== NADK2 (NAD kinase 2, mitochondrial) in Sus scrofa ==

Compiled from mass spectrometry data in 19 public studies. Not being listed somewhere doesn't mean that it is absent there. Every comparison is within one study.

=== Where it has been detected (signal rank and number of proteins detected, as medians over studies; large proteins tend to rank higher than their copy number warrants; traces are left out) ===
- liver — no. 290 of 3700 (2 studies, 230 to 340)
- right atrium — no. 940 of 5200 (1 study)
- jejunum — no. 820 of 3500 (1 study)
- left atrium — no. 1100 of 5200 (1 study)
- right ventricle — no. 1300 of 5000 (1 study)
- left ventricle — no. 1300 of 5000 (1 study)
- heart left ventricle — no. 1300 of 3500 (1 study)
- cerebral cortex — no. 1400 of 4600 (1 study)
- anterior pituitary cells — no. 1800 of 6400 (1 study)
- caudate nucleus — no. 1700 of 5100 (1 study)
- heart — no. 1200 of 2400 (1 study)
- endometrium — no. 1900 of 5100 (1 study)
- granulosa cells — no. 1800 of 3700 (2 studies, 1100 to 2600)
- pancreas — no. 2500 of 6900 (1 study)
- pituitary gland — no. 2600 of 6400 (1 study)
- peripheral blood mononuclear cells — no. 1800 of 2800 (1 study)
- distal colon — no. 2000 of 3200 (1 study)
- cecum — no. 2200 of 3500 (1 study)
- lung — no. 2800 of 4600 (1 study)
- lung — no. 3300 of 6100 (1 study)
- pancreatic ductal organoids — no. 4000 of 8300 (1 study)

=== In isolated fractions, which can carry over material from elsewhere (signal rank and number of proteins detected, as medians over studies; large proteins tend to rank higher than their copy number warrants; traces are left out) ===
- liver, microsomes — no. 270 of 1600 (1 study)
- liver, cytosol — no. 290 of 1300 (1 study)